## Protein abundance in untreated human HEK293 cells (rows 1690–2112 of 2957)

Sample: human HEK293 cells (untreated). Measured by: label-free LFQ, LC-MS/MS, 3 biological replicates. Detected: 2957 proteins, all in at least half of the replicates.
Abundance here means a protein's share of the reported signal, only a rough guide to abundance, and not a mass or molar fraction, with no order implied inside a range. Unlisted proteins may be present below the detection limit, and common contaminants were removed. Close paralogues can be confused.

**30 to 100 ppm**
AAR2; ABHD14B; ABI1; ACADSB; ACOT1/ACOT2; ACSL4; ACTR8; AFDN; AGL; AHCYL1/AHCYL2; ALDH16A1; ALDH2; ALDH3A2.
ANKRD17; APPL1; ARFGAP2; ARFIP1; ARHGAP1; ARL2; ARL2BP; ARL8A/ARL8B; ARMC1; ATAD1; ATG4B; ATP5MC2/ATP5MC1/ATP5MC3; ATP6AP1.
ATP6V1C1; ATP6V1D; ATP6V1H; BABAM2; BAG2; BCAT1; BCAT2; BDH2; BID; BLVRB; BPNT2; BRCC3; BRD4.
BTAF1; BUD23; CADM1; CAPN1; CAST; CBFB; CC2D1A; CCAR1; CCNB1; CD2AP; CD9; CDC27; CEBPZ.
CELF1; CENPV; CFDP1; CHAF1B; CHAMP1; CHD1; CHMP4B; CIAO2B; CKAP2; CLASP1; CLINT1; CLPX; CMAS.
COIL; COLGALT1; COMMD3; COMMD9; CORO1B; COX7A2; CPNE1; CPSF1; CPSF2; CSK; CSNK1A1; CSNK1E; CTNNBL1.
CUL2; CYB5B; CYB5R1; DBNL; DBR1; DCP1A; DCTN3; DDAH1; DDX24; DDX51; DDX54; DECR1; DENR.
DHCR24; DHCR7; DHODH; DHX16; DHX29; DHX37; DIAPH1; DNAJB11; DNAJB6; DNAJC11; DNAJC2; DOCK7; DPM3.
DR1; DRAP1; DRG2; DSG2; EBNA1BP2; ECD; EDC3; EEA1; EGLN1; EIF2AK2; EIF2B4; ELOA; EMC3.
EMC4; EMC7; EPS15L1; ERGIC1; EXOSC1; EXOSC8; EYA3; FAF1; FAH; FAHD2A/FAHD2B; FANCD2; FBXO22; FDFT1.
FIP1L1; FIS1; FKBP10; FKBP5; FLII; FMR1; FUNDC2; GALM; GATD3; GBF1; GCDH; GGH; GIPC1.
GLB1; GLG1; GLTP; GLUL; GMPPA; GMPPB; GNAI2; GSK3B; GSTK1; GTF2B; GTF3C1; GTF3C2; GTF3C4.
GTF3C5; GUK1; GYS1; HCCS; HEATR3; HEXA; HEXB; HGH1; HIBADH; HINT2; HLA-C; HSPA14; IBA57.
IGBP1; IKBIP; IMPA1; IMPDH1; IPO8; ISYNA1; KCTD5; KDM1A; KIF11; KIF2A; KLC1; KYAT3; LAMTOR1.
LAMTOR3; LARP4B; LARP7; LIG1; LIMA1; LIMS1; LRPAP1; LRRFIP1; LRWD1; LSS; LTV1; LYPLA2; MAP1S.
MAP2K1; MAP2K4; MARCHF5; MAVS; MAZ; MDN1; MEMO1; MEPCE; MKRN2; MMUT; MRM3; MRPL11; MRPL15.
MRPL23; MRPL3; MRPL37; MRPL39; MRPL40; MRPL44; MRPL45; MRPL49; MRPL9; MRPS35; MTARC1; MTDH; MTX1.
NCAPD3; NCLN; NCOA5; NCSTN; NDUFA12; NDUFA6; NDUFAF2; NDUFAF4; NDUFS7; NECAP2; NELFA; NFS1; NIBAN2.
NIFK; NIP7; NIPSNAP1; NKRF; NLN; NMD3; NOC4L; NOL6; NOP14; NOP16; NOP9; NPLOC4; NQO2.
NUDT1; NUFIP2; NUP214; NUP35; NUP54; NUP88; NXF1; OGA; ORC3; ORMDL1/ORMDL2; OSBPL11; OTUD6B; P3H1.
P4HA1; PACSIN2; PAIP1; PANK4; PCYOX1; PDCD4; PDLIM5; PELO; PFKP; PLAA; PLCG1; PLEC; PLOD1.
PLOD2; PLOD3; PM20D2; PMVK; PNO1; POFUT1; POLA1; POLD2; POLDIP3; POLR1G; POLR2C; POP1; PPP1R12A.
PPP1R7; PPP6R3; PRAF2; PREPL; PRKAR1A; PRKCI; PRKRA; PRMT3; PRP4K; PRPF38B; PRRC1; PSME1; PSME4.
PTBP2; PTK7; PUM1; PUM3; PUS1; PUS7; PWP1; PYCR3; QPRT; QTRT1; RAB11FIP1; RAB18; RAB21.
RAB35; RAB3GAP1; RAB3GAP2; RAB4A; RABGGTB; RAD21; RAP2C/RAP2A; RCN1; RELA; RHOT2; RIF1; RNASEH2A; RNF114.
RNF138; RNF2; ROCK2; RPAP3; RPF2; RRAGA/RRAGB; RRP1; RTCA; RTF2; RTN3; RUFY1; SACM1L; SAMM50.
SAR1B; SCP2; SCRN1; SCYL1; SEC16A; SEC23B; SEH1L; SEPHS1; SF3B4; SH3GLB1; SHPK; SIN3A; SLC25A4.
SLC4A1AP; SLTM; SMARCA1; SMARCB1; SMARCE1; SMPD4; SMYD5; SNRPC; SNU13; SNX12; SNX3; SPC25; SPCS2.
SPR; SPTBN2; SQSTM1; SRP19; SRPRA; STAG2; STRBP; STX5; SUCLG2; SYAP1; TACC3; TBC1D15; TBCD.
TBCE; TBL2; TBL3; TFCP2; TFIP11; THOC1; THOC5; THOC6; TICAM2/TMED7; TIMM17A; TJP1; TLE3; TM9SF3.
TMA16; TOP2B; TP53BP1; TP53RK; TPP2; TRIM33; TRMT1L; TTC1; TTC9C; TUBGCP2; UBAP2; UBLCP1; UBQLN2.
UFL1; USP15; USP19; UTP25; VPS4B; WASHC2A/WASHC2C; WBP11; WDR12; WDR3; WDR4; WDR82; XPO7; YKT6.
YME1L1; ZC3H11A; ZC3H18; ZC3HAV1L; ZNHIT6; ZPR1; ZRANB2.